**Danio rerio pfn2b, Profilin [A0A0R4IPL1]**

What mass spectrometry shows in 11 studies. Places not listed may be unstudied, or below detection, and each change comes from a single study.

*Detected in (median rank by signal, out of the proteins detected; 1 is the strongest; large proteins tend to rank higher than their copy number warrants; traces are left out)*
  endothelial cells: #110 of 2000 (1 study)
  PAC2 cells: #270 of 6400 (1 study)
  embryo: #130 of 1500 (3 studies, 88 to 350)
  testis: #280 of 1100 (1 study)
  gut: #270 of 480 (1 study)
  sperm: #1000 of 4700 (1 study)
  liver: #860 of 3000 (2 studies, 420 to 1300)
  heart: #680 of 1200 (1 study)

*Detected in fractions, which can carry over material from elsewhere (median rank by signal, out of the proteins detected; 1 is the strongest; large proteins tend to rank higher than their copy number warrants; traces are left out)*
  lens, nucleus: #400 of 1500 (1 study)
  lens, cortex: #470 of 1600 (1 study)